## Proteome of wild-type mouse CD8+ T cells [1-464 of 6498]

CD8+ T cells were isolated from wild-type mice that served as controls in a study of the metadherin gene (Mtdh). The study's CD8+ T cells came from tumors, purified by flow-cytometry sorting, or from spleen, purified by magnetic bead separation. Metadherin (also called LYRIC) is a membrane-associated protein known from cancer biology that also acts in host tissues, including liver metabolism and T-cell function.

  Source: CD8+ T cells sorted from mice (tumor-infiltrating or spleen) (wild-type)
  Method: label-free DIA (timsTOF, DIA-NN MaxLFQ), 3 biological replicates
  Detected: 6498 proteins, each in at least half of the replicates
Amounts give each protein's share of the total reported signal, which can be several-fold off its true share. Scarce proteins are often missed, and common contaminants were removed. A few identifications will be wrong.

Elongation factor 1-alpha 1 (Eef1a1): 1%; Histone H1.3 (H1-3): 0.9%; Histone H3.3C (H3-5/H3c1/H3c2/…): 0.83%; Glyceraldehyde-3-phosphate dehydrogenase (Gapdh): 0.67%; Peptidyl-prolyl cis-trans isomerase A (Ppia): 0.59%; High mobility group protein B1 (Hmgb1): 0.55%; Histone H2AX (H2ax): 0.53%; Ubiquitin-ribosomal protein eS31 fusion protein (Rps27a): 0.5%.
Heat shock cognate 71 kDa protein (Hspa8): 0.49%; Profilin-1 (Pfn1): 0.49%; Heterogeneous nuclear ribonucleoproteins A2/B1 (Hnrnpa2b1): 0.48%; Histone H1.5 (H1-5): 0.46%; Actin, cytoplasmic 1 (Actb/Actg1): 0.46%; 14-3-3 protein epsilon (Ywhae): 0.45%; Core histone macro-H2A.1 (Macroh2a1): 0.44%; Histone H4 (H4c1): 0.43%.
Vimentin (Vim): 0.43%; Alpha-enolase (Eno1): 0.41%; Histone H2A type 1-B (H2ac4/H2ac6/H2ac7/…): 0.39%; Histone H2B type 2-B (H2bc18): 0.38%; Heterogeneous nuclear ribonucleoprotein A3 (Hnrnpa3): 0.37%; Heterogeneous nuclear ribonucleoprotein U (Hnrnpu): 0.33%; 14-3-3 protein zeta/delta (Ywhaz): 0.33%; Heat shock protein HSP 90-beta (Hsp90ab1): 0.33%.
Rho GDP-dissociation inhibitor 2 (Arhgdib): 0.31%; Myosin-9 (Myh9): 0.31%; Plastin-2 (Lcp1): 0.31%; Malate dehydrogenase, cytoplasmic (Mdh1): 0.3%; Nucleoside diphosphate kinase B (Nme2): 0.28%; ADP/ATP translocase 2 (Slc25a5): 0.28%; Histone H2A.Z (H2az1/H2az2): 0.28%; Cofilin-1 (Cfl1): 0.26%.
High mobility group protein B2 (Hmgb2): 0.26%; GTPase IMAP family member 4 (Gimap4): 0.26%; L-lactate dehydrogenase A chain (Ldha): 0.26%; Alpha-actinin-1 (Actn1): 0.25%; Coronin-1A (Coro1a): 0.25%; Heterogeneous nuclear ribonucleoprotein D0 (Hnrnpd): 0.24%; Heterogeneous nuclear ribonucleoprotein K (Hnrnpk): 0.24%; Tubulin alpha-4A chain (Tuba4a): 0.23%.
Moesin (Msn): 0.23%; Small ribosomal subunit protein uS2 (Rpsa): 0.23%; Transketolase (Tkt): 0.23%; Rho GDP-dissociation inhibitor 1 (Arhgdia): 0.23%; Annexin A6 (Anxa6): 0.23%; ATP synthase F(1) complex subunit alpha, mitochondrial (Atp5f1a): 0.23%; Tubulin beta-5 chain (Tubb5): 0.22%; Myosin regulatory light chain 12B (Myl12b): 0.22%.
Small ribosomal subunit protein eS8 (Rps8): 0.21%; ATP synthase F(1) complex catalytic subunit beta, mitochondrial (Atp5f1b): 0.21%; H-2 class I histocompatibility antigen, K-B alpha chain (H2-K1): 0.21%; Protein SET (Set): 0.2%; Histone H1.1 (H1-1): 0.2%; Small ribosomal subunit protein uS3 (Rps3): 0.2%; Transgelin-2 (Tagln2): 0.19%; Adenylyl cyclase-associated protein 1 (Cap1): 0.19%.
Tropomyosin alpha-3 chain (Tpm3): 0.19%; Small ribosomal subunit protein eS28 (Rps28): 0.19%; Peroxiredoxin-6 (Prdx6): 0.19%; Actin, alpha skeletal muscle (Acta1): 0.19%; Splicing factor, proline- and glutamine-rich (Sfpq): 0.19%; Lamin-B1 (Lmnb1): 0.19%; Nucleophosmin (Npm1): 0.18%; 10 kDa heat shock protein, mitochondrial (Hspe1): 0.18%.
Small ubiquitin-related modifier 2 (Sumo2): 0.18%; Heterogeneous nuclear ribonucleoprotein F (Hnrnpf): 0.18%; Solute carrier family 25 member 3 (Slc25a3): 0.18%; Heterogeneous nuclear ribonucleoprotein M (Hnrnpm): 0.18%; Malate dehydrogenase, mitochondrial (Mdh2): 0.18%; Coactosin-like protein (Cotl1): 0.17%; Tropomyosin 3, related sequence 7 (Tpm3-rs7): 0.17%; Heat shock protein HSP 90-alpha (Hsp90aa1): 0.17%.
Prothymosin alpha (Ptma): 0.17%; Heat shock protein 75 kDa, mitochondrial (Trap1): 0.17%; RNA-binding protein EWS (Ewsr1): 0.17%; Heterogeneous nuclear ribonucleoprotein L (Hnrnpl): 0.17%; Small ribosomal subunit protein uS11 (Rps14): 0.17%; Aldo-keto reductase family 1 member B1 (Akr1b1): 0.16%; Heterochromatin protein 1-binding protein 3 (Hp1bp3): 0.16%; Chloride intracellular channel protein 1 (Clic1): 0.16%.
Large ribosomal subunit protein uL10 (Rplp0): 0.16%; Activated RNA polymerase II transcriptional coactivator p15 (Sub1): 0.16%; Phosphoglycerate kinase 1 (Pgk1): 0.16%; Large ribosomal subunit protein eL27 (Rpl27): 0.16%; Superoxide dismutase [Cu-Zn] (Sod1): 0.16%; Protein disulfide-isomerase A3 (Pdia3): 0.16%; F-actin-capping protein subunit beta (Capzb): 0.16%; Adenosylhomocysteinase (Ahcy): 0.16%.
Large ribosomal subunit protein eL13 (Rpl13): 0.16%; Small nuclear ribonucleoprotein E (Snrpe): 0.16%; Lymphocyte-specific protein 1 (Lsp1): 0.16%; Chromobox protein homolog 3 (Cbx3): 0.15%; Nucleolin (Ncl): 0.15%; Ras-related protein Rab-33B (Rab33b): 0.15%; Tubulin alpha-1C chain (Tuba1c): 0.15%; Delta(14)-sterol reductase LBR (Lbr): 0.15%.
Elongation factor 2 (Eef2): 0.15%; Large ribosomal subunit protein uL5 (Rpl11): 0.15%; Proteasome activator complex subunit 2 (Psme2): 0.15%; Poly(rC)-binding protein 1 (Pcbp1): 0.15%; Small ribosomal subunit protein uS10 (Rps20): 0.15%; Large ribosomal subunit protein eL8 (Rpl7a): 0.15%; Parkinson disease protein 7 homolog (Park7): 0.15%; Cytochrome c oxidase subunit NDUFA4 (Ndufa4): 0.15%.
Deoxynucleoside triphosphate triphosphohydrolase SAMHD1 (Samhd1): 0.14%; ADP-ribosylation factor 3 (Arf3/Arf1): 0.14%; Actin-related protein 2/3 complex subunit 4 (Arpc4): 0.14%; Small ribosomal subunit protein uS13 (Rps18): 0.14%; Acidic leucine-rich nuclear phosphoprotein 32 family member A (Anp32a): 0.14%; Peroxiredoxin-1 (Prdx1): 0.14%; Guanine nucleotide-binding protein G(i) subunit alpha-2 (Gnai2): 0.14%; Small ribosomal subunit protein eS4 (Rps4x): 0.14%.
Proteasome activator complex subunit 1 (Psme1): 0.14%; Large ribosomal subunit protein eL19 (Rpl19): 0.14%; Small nuclear ribonucleoprotein-associated protein B (Snrpb): 0.14%; Pyruvate kinase PKM (Pkm): 0.14%; Thioredoxin (Txn): 0.13%; Pyrin and HIN domain-containing protein 1 (Pyhin1): 0.13%; ATP synthase F(0) complex subunit f, mitochondrial (Atp5mf): 0.13%; Actin-related protein 2 (Actr2): 0.13%.
WD repeat-containing protein 1 (Wdr1): 0.13%; Thy-1 membrane glycoprotein (Thy1): 0.13%; Large ribosomal subunit protein eL20 (Rpl18a): 0.13%; Fructose-bisphosphate aldolase A (Aldoa): 0.13%; SUMO-conjugating enzyme UBC9 (Ube2i): 0.13%; Transaldolase (Taldo1): 0.13%; Polypyrimidine tract-binding protein 1 (Ptbp1): 0.13%; Large ribosomal subunit protein eL28 (Rpl28): 0.13%.
F-actin-capping protein subunit alpha-1 (Capza1): 0.13%; Large ribosomal subunit protein uL11 (Rpl12): 0.13%; Large ribosomal subunit protein uL4 (Rpl4): 0.13%; 14-3-3 protein sigma (Sfn): 0.13%; Spliceosome RNA helicase Ddx39b (Ddx39b): 0.13%; Large ribosomal subunit protein eL6 (Rpl6): 0.13%; Citrate synthase, mitochondrial (Cs): 0.13%; Small ribosomal subunit protein RACK1 (Rack1): 0.12%.
Tubulin beta-4B chain (Tubb4b): 0.12%; RNA-binding motif protein, X chromosome (Rbmx): 0.12%; Serine/arginine-rich splicing factor 3 (Srsf3): 0.12%; Signal transducer and activator of transcription 1 (Stat1): 0.12%; TAR DNA-binding protein 43 (Tardbp): 0.12%; Actin-related protein 3 (Actr3): 0.12%; 14-3-3 protein theta (Ywhaq): 0.12%; Small ribosomal subunit protein uS8 (Rps15a): 0.12%.
Lamina-associated polypeptide 2, isoforms alpha/zeta (Tmpo): 0.12%; Eukaryotic initiation factor 4A-I (Eif4a1): 0.12%; Ras-related C3 botulinum toxin substrate 1 (Rac1): 0.12%; Non-selective voltage-gated ion channel VDAC2 (Vdac2): 0.12%; Receptor-type tyrosine-protein phosphatase C (Ptprc): 0.11%; Peptidyl-prolyl cis-trans isomerase B (Ppib): 0.11%; Cytochrome b-c1 complex subunit 7 (Uqcrb): 0.11%; Glutathione S-transferase P 1 (Gstp1): 0.11%.
Cytochrome b-c1 complex subunit 2, mitochondrial (Uqcrc2): 0.11%; LIM and SH3 domain protein 1 (Lasp1): 0.11%; DNA repair nuclease/redox regulator APEX1 (Apex1): 0.11%; rRNA 2'-O-methyltransferase fibrillarin (Fbl): 0.11%; 60 kDa heat shock protein, mitochondrial (Hspd1): 0.11%; Heterogeneous nuclear ribonucleoprotein A1 (Hnrnpa1): 0.11%; Large ribosomal subunit protein eL14 (Rpl14): 0.11%; Large ribosomal subunit protein uL2 (Rpl8): 0.11%.
Leukotriene A-4 hydrolase (Lta4h): 0.11%; Triosephosphate isomerase (Tpi1): 0.11%; Transitional endoplasmic reticulum ATPase (Vcp): 0.11%; Probable ATP-dependent RNA helicase DDX5 (Ddx5): 0.11%; Small ribosomal subunit protein uS15 (Rps13): 0.11%; Heterogeneous nuclear ribonucleoprotein H (Hnrnph1): 0.11%; SAP domain-containing ribonucleoprotein (Sarnp): 0.11%; Cytochrome c oxidase subunit 4 isoform 1, mitochondrial (Cox4i1): 0.11%.
GTP-binding nuclear protein Ran (Ran): 0.11%; Serine/arginine-rich splicing factor 2 (Srsf2): 0.11%; Small ribosomal subunit protein eS1 (Rps3a): 0.11%; Elongation factor Tu, mitochondrial (Tufm): 0.11%; Nucleolar RNA helicase 2 (Ddx21): 0.1%; Heterogeneous nuclear ribonucleoprotein A/B (Hnrnpab): 0.1%; RNA-binding protein FUS (Fus): 0.1%; Myosin-14 (Myh14): 0.1%.
Aspartate aminotransferase, mitochondrial (Got2): 0.1%; Heterogeneous nuclear ribonucleoproteins C1/C2 (Hnrnpc): 0.1%; SH3 domain-binding glutamic acid-rich-like protein 3 (Sh3bgrl3): 0.1%; Large ribosomal subunit protein uL1 (Rpl10a): 0.1%; Large ribosomal subunit protein uL23 (Rpl23a): 0.1%; Actin-related protein 2/3 complex subunit 5 (Arpc5): 0.1%; Non-POU domain-containing octamer-binding protein (Nono): 0.1%; Actin-related protein 2/3 complex subunit 3 (Arpc3): 0.1%.
Phosphoglycerate mutase 1 (Pgam1): 0.1%; Aconitate hydratase, mitochondrial (Aco2): 0.1%; Large ribosomal subunit protein uL30 (Rpl7): 0.1%; SH3 domain-containing kinase-binding protein 1 (Sh3kbp1): 0.1%; ATP synthase peripheral stalk subunit OSCP, mitochondrial (Atp5po): 0.099%; Nucleolar protein 58 (Nop58): 0.099%; Large ribosomal subunit protein eL38 (Rpl38): 0.099%; Bifunctional purine biosynthesis protein ATIC (Atic): 0.099%.
Actin-related protein 2/3 complex subunit 1B (Arpc1b): 0.098%; Glucose-6-phosphate isomerase (Gpi): 0.098%; Small ribosomal subunit protein uS4 (Rps9): 0.096%; Small ribosomal subunit protein eS27 (Rps27): 0.096%; Peptidyl-prolyl cis-trans isomerase FKBP1A (Fkbp1a): 0.096%; Translation machinery-associated protein 7 (Tma7): 0.096%; Nascent polypeptide-associated complex subunit alpha, muscle-specific form (Naca): 0.095%; Large ribosomal subunit protein eL31 (Rpl31): 0.095%.
CYFIP-related Rac1 interactor B (Cyrib): 0.095%; Lupus La protein homolog (Ssb): 0.094%; ADP/ATP translocase 1 (Slc25a4): 0.094%; 14-3-3 protein beta/alpha (Ywhab): 0.093%; Elongation factor 1-delta (Eef1d): 0.093%; Small ribosomal subunit protein eS6 (Rps6): 0.093%; Small ribosomal subunit protein uS19 (Rps15): 0.093%; Small ribosomal subunit protein eS25 (Rps25): 0.092%.
Eukaryotic initiation factor 4A-III (Eif4a3): 0.092%; Proteasome subunit alpha type-1 (Psma1): 0.092%; Ubiquitin-like modifier-activating enzyme 1 (Uba1): 0.092%; SERPINE1 mRNA-binding protein 1 (Serbp1): 0.091%; Protein RCC2 (Rcc2): 0.089%; Nucleolar protein 56 (Nop56): 0.089%; Proteasome subunit beta type-4 (Psmb4): 0.089%; Non-selective voltage-gated ion channel VDAC1 (Vdac1): 0.089%.
Serine/arginine-rich splicing factor 4 (Srsf4): 0.088%; RNA-binding protein 3 (Rbm3): 0.088%; Large ribosomal subunit protein eL15 (Rpl15): 0.088%; Nuclear autoantigen Sp-100 (Sp100): 0.087%; Elongation factor 1-gamma (Eef1g): 0.087%; Phosphatidylethanolamine-binding protein 1 (Pebp1): 0.086%; Large ribosomal subunit protein uL18 (Rpl5): 0.086%; Small ribosomal subunit protein eS7 (Rps7): 0.086%.
Large ribosomal subunit protein uL22 (Rpl17): 0.085%; Stress-induced-phosphoprotein 1 (Stip1): 0.085%; Tyrosine-protein phosphatase non-receptor type 6 (Ptpn6): 0.085%; Eukaryotic translation initiation factor 5A-1 (Eif5a): 0.085%; T-complex protein 1 subunit zeta (Cct6a): 0.085%; Large ribosomal subunit protein uL15 (Rpl27a): 0.084%; Small ribosomal subunit protein uS5 (Rps2): 0.084%; Proteasome subunit alpha type-6 (Psma6): 0.084%.
Proteasome subunit beta type-1 (Psmb1): 0.084%; Pro-interleukin-16 (Il16): 0.084%; Proteasome subunit beta type-2 (Psmb2): 0.083%; Septin-9 (Septin9): 0.083%; Translationally-controlled tumor protein (Tpt1): 0.082%; DNA topoisomerase 2-beta (Top2b): 0.082%; Filamin-A (Flna): 0.082%; Small ribosomal subunit protein uS9 (Rps16): 0.081%.
Ras-related protein Rap-1b (Rap1b): 0.08%; T-complex protein 1 subunit epsilon (Cct5): 0.08%; Myosin light polypeptide 6 (Myl6): 0.08%; Polyadenylate-binding protein 1 (Pabpc1): 0.08%; Sentrin-specific protease 7 (Senp7): 0.08%; Large ribosomal subunit protein uL24 (Rpl26): 0.08%; Rab GDP dissociation inhibitor beta (Gdi2): 0.079%; Poly(rC)-binding protein 2 (Pcbp2): 0.079%.
Galectin-1 (Lgals1): 0.079%; Serine/arginine-rich splicing factor 1 (Srsf1): 0.079%; Heterogeneous nuclear ribonucleoprotein A0 (Hnrnpa0): 0.079%; THO complex subunit 4 (Alyref): 0.078%; H/ACA ribonucleoprotein complex subunit 1 (Gar1): 0.078%; 3-ketoacyl-CoA thiolase, mitochondrial (Acaa2): 0.078%; Drebrin-like protein (Dbnl): 0.078%; Large ribosomal subunit protein eL21 (Rpl21): 0.078%.
Heterogeneous nuclear ribonucleoprotein Q (Syncrip): 0.078%; Talin-1 (Tln1): 0.078%; Protein DEK (Dek): 0.078%; Dehydrogenase/reductase SDR family member 11 (Dhrs11): 0.077%; Calponin-2 (Cnn2): 0.077%; T-complex protein 1 subunit eta (Cct7): 0.077%; Ras-related C3 botulinum toxin substrate 2 (Rac2): 0.077%; Small ribosomal subunit protein eS19 (Rps19): 0.076%.
Heterogeneous nuclear ribonucleoprotein U-like protein 2 (Hnrnpul2): 0.076%; Calnexin (Canx): 0.076%; Large ribosomal subunit protein uL3 (Rpl3): 0.076%; Histone deacetylase 1 (Hdac1): 0.076%; Actin-related protein 2/3 complex subunit 2 (Arpc2): 0.076%; Stress-70 protein, mitochondrial (Hspa9): 0.075%; Ubiquitin-conjugating enzyme E2 N (Ube2n): 0.075%; Prohibitin-2 (Phb2): 0.075%.
Nuclear ubiquitous casein and cyclin-dependent kinase substrate 1 (Nucks1): 0.075%; T-complex protein 1 subunit gamma (Cct3): 0.075%; Small nuclear ribonucleoprotein Sm D1 (Snrpd1): 0.074%; Transcription intermediary factor 1-beta (Trim28): 0.074%; Rho-related GTP-binding protein RhoG (Rhog): 0.074%; Cytochrome c oxidase subunit 2 (Mtco2): 0.073%; Large ribosomal subunit protein uL13 (Rpl13a): 0.073%; Hematopoietic lineage cell-specific protein (Hcls1): 0.072%.
Large ribosomal subunit protein uL16 (Rpl10): 0.072%; Endoplasmic reticulum chaperone BiP (Hspa5): 0.072%; Beta-globin (Hbb-bs): 0.072%; Osteoclast-stimulating factor 1 (Ostf1): 0.072%; Peroxiredoxin-5, mitochondrial (Prdx5): 0.072%; T-complex protein 1 subunit theta (Cct8): 0.071%; Non-selective voltage-gated ion channel VDAC3 (Vdac3): 0.071%; Transformer-2 protein homolog beta (Tra2b): 0.071%.
Proliferation-associated protein 2G4 (Pa2g4): 0.071%; Small ribosomal subunit protein eS24 (Rps24): 0.071%; PRA1 family protein 3 (Arl6ip5): 0.071%; Hepatoma-derived growth factor (Hdgf): 0.071%; T-complex protein 1 subunit delta (Cct4): 0.07%; Transforming protein RhoA (Rhoa): 0.07%; Bridging integrator 2 (Bin2): 0.069%; Ezrin (Ezr): 0.069%.
ADP-ribosylation factor 4 (Arf4): 0.069%; Small ribosomal subunit protein eS10 (Rps10): 0.069%; Eukaryotic translation initiation factor 3 subunit C (Eif3c): 0.069%; m7GpppX diphosphatase (Dcps): 0.069%; Septin-1 (Septin1): 0.069%; Phosphatidylinositol 4-kinase alpha (Pi4ka): 0.069%; Na(+)/H(+) exchange regulatory cofactor NHE-RF1 (Nherf1): 0.068%; Y-box-binding protein 1 (Ybx1): 0.068%.
Clathrin heavy chain 1 (Cltc): 0.068%; Sorcin (Sri): 0.068%; NHP2-like protein 1 (Snu13): 0.068%; Fermitin family homolog 3 (Fermt3): 0.068%; ATP-dependent RNA helicase A (Dhx9): 0.067%; Cell division control protein 42 homolog (Cdc42): 0.067%; 14-3-3 protein gamma (Ywhag): 0.066%; Ras-related protein Rab-11B (Rab11b): 0.066%.
Glutamate dehydrogenase 1, mitochondrial (Glud1): 0.066%; Trifunctional enzyme subunit alpha, mitochondrial (Hadha): 0.066%; T-cell surface glycoprotein CD8 beta chain (Cd8b): 0.066%; GRB2-related adaptor protein 2 (Grap2): 0.066%; GTP-binding protein (Ifi47): 0.066%; Elongation factor 1-beta (Eef1b): 0.066%; Leukosialin (Spn): 0.066%; Annexin A5 (Anxa5): 0.066%.
Diacylglycerol kinase alpha (Dgka): 0.066%; Far upstream element-binding protein 1 (Fubp1): 0.065%; Extended synaptotagmin-1 (Esyt1): 0.065%; Small ribosomal subunit protein eS21 (Rps21): 0.065%; ELAV-like protein 1 (Elavl1): 0.065%; Acidic leucine-rich nuclear phosphoprotein 32 family member B (Anp32b): 0.064%; Large ribosomal subunit protein eL36 (Rpl36): 0.064%; Adenosine 5'-monophosphoramidase HINT1 (Hint1): 0.064%.
Importin subunit beta-1 (Kpnb1): 0.064%; D-3-phosphoglycerate dehydrogenase (Phgdh): 0.064%; Vasodilator-stimulated phosphoprotein (Vasp): 0.064%; Large ribosomal subunit protein uL6 (Rpl9): 0.064%; Serine hydroxymethyltransferase, mitochondrial (Shmt2): 0.064%; Zyxin (Zyx): 0.063%; Splicing factor 3B subunit 3 (Sf3b3): 0.063%; Ena/VASP-like protein (Evl): 0.063%.
5'(3')-deoxyribonucleotidase, cytosolic type (Nt5c): 0.062%; Rho guanine nucleotide exchange factor 1 (Arhgef1): 0.062%; Nucleosome assembly protein 1-like 4 (Nap1l4): 0.062%; Peroxiredoxin-2 (Prdx2): 0.062%; Tapasin (Tapbp): 0.061%; AHNAK nucleoprotein (Ahnak): 0.061%; Splicing factor U2AF 35 kDa subunit (U2af1): 0.061%; Alpha-actinin-4 (Actn4): 0.06%.
Splicing factor U2AF 65 kDa subunit (U2af2): 0.06%; ATP synthase F(1) complex subunit gamma, mitochondrial (Atp5f1c): 0.06%; Proteasome subunit beta type-3 (Psmb3): 0.06%; T-complex protein 1 subunit beta (Cct2): 0.06%; Ras-related protein Rab-1B (Rab1b): 0.06%; Xaa-Pro dipeptidase (Pepd): 0.059%; Coronin-1B (Coro1b): 0.059%; ATP-dependent RNA helicase DHX15 (Dhx15): 0.059%.
Splicing factor 3B subunit 1 (Sf3b1): 0.059%; Large ribosomal subunit protein uL14 (Rpl23): 0.059%; PDZ and LIM domain protein 1 (Pdlim1): 0.059%; Protein disulfide-isomerase (P4hb): 0.058%; Translin (Tsn): 0.058%; Septin-6 (Septin6): 0.058%; Small ubiquitin-related modifier 1 (Sumo1): 0.058%; 14-3-3 protein eta (Ywhah): 0.058%.
Complement component 1 Q subcomponent-binding protein, mitochondrial (C1qbp): 0.058%; Phosphopentomutase (Pgm2): 0.058%; H/ACA ribonucleoprotein complex subunit DKC1 (Dkc1): 0.057%; Ras GTPase-activating-like protein IQGAP1 (Iqgap1): 0.057%; Signal peptidase complex catalytic subunit SEC11A (Sec11a): 0.057%; Proteasome subunit alpha type-2 (Psma2): 0.057%; Serine/threonine-protein phosphatase 2A 65 kDa regulatory subunit A alpha isoform (Ppp2r1a): 0.057%; Guanine nucleotide-binding protein G(I)/G(S)/G(T) subunit beta-2 (Gnb2): 0.057%.
Twinfilin-2 (Twf2): 0.057%; Chromatin target of PRMT1 protein (Chtop): 0.057%; H-2 class I histocompatibility antigen, L-D alpha chain (H2-L): 0.057%; Histone H1.4 (H1-4): 0.056%; Rho GTPase-activating protein 45 (Arhgap45): 0.056%; Prohibitin 1 (Phb1): 0.056%; Proteasome subunit beta type-8 (Psmb8): 0.056%; Proto-oncogene tyrosine-protein kinase LCK (Lck): 0.056%.
Pre-mRNA-processing factor 19 (Prpf19): 0.056%; Treacle protein (Tcof1): 0.056%; DAZ-associated protein 1 (Dazap1): 0.056%; Dedicator of cytokinesis protein 2 (Dock2): 0.055%; Trifunctional enzyme subunit beta, mitochondrial (Hadhb): 0.055%; F-actin-capping protein subunit alpha-2 (Capza2): 0.055%; Large ribosomal subunit protein eL30 (Rpl30): 0.055%; RuvB-like 1 (Ruvbl1): 0.055%.
Heterogeneous nuclear ribonucleoprotein Q (Hnrnpr): 0.055%; SUN domain-containing protein 2 (Sun2): 0.055%; Signal peptidase complex subunit 2 (Spcs2): 0.054%; BUB3-interacting and GLEBS motif-containing protein ZNF207 (Znf207): 0.054%; Large ribosomal subunit protein eL33 (Rpl35a): 0.054%; Far upstream element-binding protein 2 (Khsrp): 0.054%; DnaJ homolog subfamily C member 9 (Dnajc9): 0.054%; RNA-binding protein Raly (Raly): 0.054%.
N-acetylneuraminate-9-phosphate synthase (Nans): 0.054%; Septin-7 (Septin7): 0.054%; Proteasome subunit beta type-10 (Psmb10): 0.054%; MICOS complex subunit Mic60 (Immt): 0.054%; Myeloid cell nuclear differentiation antigen-like protein (Mndal): 0.054%; 3-hydroxyacyl-CoA dehydrogenase type-2 (Hsd17b10): 0.054%; Heat shock 70 kDa protein 4 (Hspa4): 0.054%; Cytochrome b-c1 complex subunit 1, mitochondrial (Uqcrc1): 0.053%.
B-cell receptor-associated protein 31 (Bcap31): 0.053%; Pyruvate dehydrogenase E1 component subunit beta, mitochondrial (Pdhb): 0.053%; ATP-dependent 6-phosphofructokinase, platelet type (Pfkp): 0.053%; CDP-diacylglycerol--inositol 3-phosphatidyltransferase (Cdipt): 0.053%; Regulator of G-protein signaling 10 (Rgs10): 0.052%; Poly [ADP-ribose] polymerase 1 (Parp1): 0.052%; Sideroflexin-1 (Sfxn1): 0.052%; Serine/arginine-rich splicing factor 7 (Srsf7): 0.052%.
U6 snRNA-associated Sm-like protein LSm2 (Lsm2): 0.052%; Ras-related protein Rab-5C (Rab5c): 0.052%; PC4 and SFRS1-interacting protein (Psip1): 0.052%; Myb-binding protein 1A (Mybbp1a): 0.052%; Cytochrome b-c1 complex subunit Rieske, mitochondrial (Uqcrfs1): 0.051%; Small nuclear ribonucleoprotein Sm D2 (Snrpd2): 0.051%; Endoplasmin (Hsp90b1): 0.051%; Calreticulin (Calr): 0.051%.
Splicing factor 3A subunit 1 (Sf3a1): 0.051%; Electron transfer flavoprotein subunit alpha, mitochondrial (Etfa): 0.051%; cAMP-dependent protein kinase catalytic subunit beta (Prkacb): 0.051%; Serine/threonine-protein kinase 26 (Stk26): 0.051%; Histone H1.2 (H1-2): 0.051%; Cytochrome b-245 chaperone 1 (Cybc1): 0.051%; Small ribosomal subunit protein eS26 (Rps26): 0.051%; Probable ATP-dependent RNA helicase DDX17 (Ddx17): 0.051%.
Isocitrate dehydrogenase [NAD] subunit alpha, mitochondrial (Idh3a): 0.051%; Nucleolar transcription factor 1 (Ubtf): 0.051%; Ribosomal L1 domain-containing protein 1 (Rsl1d1): 0.05%; Macrophage-capping protein (Capg): 0.05%; Ras-related protein Rab-7a (Rab7a): 0.05%; Eukaryotic translation initiation factor 4H (Eif4h): 0.05%; Annexin A11 (Anxa11): 0.05%; Acetyl-CoA acetyltransferase, mitochondrial (Acat1): 0.05%.
Ribosomal protein S6 kinase alpha-1 (Rps6ka1): 0.05%; Hsc70-interacting protein (St13): 0.05%; Programmed cell death 6-interacting protein (Pdcd6ip): 0.049%; Rho GTPase-activating protein 1 (Arhgap1): 0.049%; Large ribosomal subunit protein P2 (Rplp2): 0.049%; Dihydropyrimidinase-related protein 2 (Dpysl2): 0.049%; Peptidyl-prolyl cis-trans isomerase FKBP3 (Fkbp3): 0.049%; NSFL1 cofactor p47 (Nsfl1c): 0.049%.
Integrin beta-2 (Itgb2): 0.049%; Mitochondrial 2-oxoglutarate/malate carrier protein (Slc25a11): 0.049%; Lymphoid enhancer-binding factor 1 (Lef1): 0.048%; Glia maturation factor gamma (Gmfg): 0.048%; Small ribosomal subunit protein eS17 (Rps17): 0.048%; Nucleolar and coiled-body phosphoprotein 1 (Nolc1): 0.048%; E3 ubiquitin-protein ligase UBR5 (Ubr5): 0.048%; Ubiquitin-conjugating enzyme E2 L3 (Ube2l3): 0.048%.
Transformation/transcription domain-associated protein (Trrap): 0.048%; ATP synthase peripheral stalk subunit b, mitochondrial (Atp5pb): 0.048%; Carbonyl reductase [NADPH] 1 (Cbr1): 0.047%; Serine/threonine-protein kinase 4 (Stk4): 0.047%; H/ACA ribonucleoprotein complex subunit 2 (Nhp2): 0.047%; THUMP domain-containing protein 1 (Thumpd1): 0.047%; Splicing factor 3B subunit 2 (Sf3b2): 0.047%; Heterogeneous nuclear ribonucleoprotein D-like (Hnrnpdl): 0.047%.
Cytochrome c oxidase subunit 6C (Cox6c): 0.047%; Matrin-3 (Matr3): 0.047%; Phenylalanine--tRNA ligase beta subunit (Farsb): 0.047%; Apoptosis regulator BAX (Bax): 0.047%; Transcription elongation factor A protein 1 (Tcea1): 0.046%; Sterol carrier protein 2 (Scp2): 0.046%; RNA-binding protein 39 (Rbm39): 0.046%; Small ribosomal subunit protein uS7 (Rps5): 0.046%.

Histones, translation factors, glycolytic enzymes and cytoskeletal proteins dominate the top of the list, as expected for small, nucleus-rich lymphocytes. Leukocyte-specific proteins such as plastin-2, coronin-1A, Rho GDP-dissociation inhibitor 2 and the lymphocyte GTPase GIMAP4 rank among the most abundant.